== Cricetulus griseus I79_008488 (Heterogeneous nuclear ribonucleoprotein F) ==

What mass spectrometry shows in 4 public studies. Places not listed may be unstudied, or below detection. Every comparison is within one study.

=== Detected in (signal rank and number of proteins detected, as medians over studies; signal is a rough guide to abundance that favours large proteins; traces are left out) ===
* V79 cells	rank 790 of 2200 (1 study)
* CHO-K1 cells	rank 1700 of 3700 (2 studies, 1500 to 1800)
* CHO-K1GS cells	rank 2000 of 4700 (1 study)

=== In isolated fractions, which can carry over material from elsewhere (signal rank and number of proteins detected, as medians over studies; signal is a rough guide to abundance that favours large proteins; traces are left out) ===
* CHO cells, subcellular fractions pooled	rank 1000 of 4600 (1 study)